MYO7B, Myosin VIIB in Sus scrofa [F1RQH5]

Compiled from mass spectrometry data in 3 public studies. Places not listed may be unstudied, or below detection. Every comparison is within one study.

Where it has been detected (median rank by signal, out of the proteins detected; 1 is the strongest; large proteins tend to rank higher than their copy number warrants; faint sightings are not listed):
- duodenum — #430 of 3500 (1 study)
- ileum — #460 of 3300 (1 study)
- distal colon — #470 of 3200 (1 study)
- proximal colon — #510 of 3500 (1 study)
- jejunum — #520 of 3500 (1 study)
- cecum — #590 of 3500 (1 study)
- jejunum — #500 of 1300 (1 study)
- kidney — #800 of 3300 (1 study)
- jejunum (Sus scrofa domesticus with Porcine epidemic diarrhea virus) — #600 of 1300 (1 study)
- stomach pylorus — #1100 of 3000 (1 study)